## Protein kup-1 (kup-1) in Caenorhabditis elegans [P34705]

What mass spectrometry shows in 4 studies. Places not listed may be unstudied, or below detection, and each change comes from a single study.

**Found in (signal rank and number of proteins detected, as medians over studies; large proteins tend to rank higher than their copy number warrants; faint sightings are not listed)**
- young adult [#3100 of 4900 (1 study)]
- whole organism [#3300 of 5200 (2 studies, 3200 to 3400)]
- whole animal [#3700 of 6000 (1 study)]

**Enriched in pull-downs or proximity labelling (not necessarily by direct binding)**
- oligo(dT) pull-downs from young adult wild-type Caenorhabditis elegans worms; UV-crosslinked vs non-crosslinked oligo(dT) capture, wild type: quantified only in WT crosslinked (n=2)
- oligo(dT) pull-downs from young adult vhl-1(ok161) mutant Caenorhabditis elegans worms; UV-crosslinked vs non-crosslinked oligo(dT) capture, vhl-1(ok161) mutant: 240x (n=2)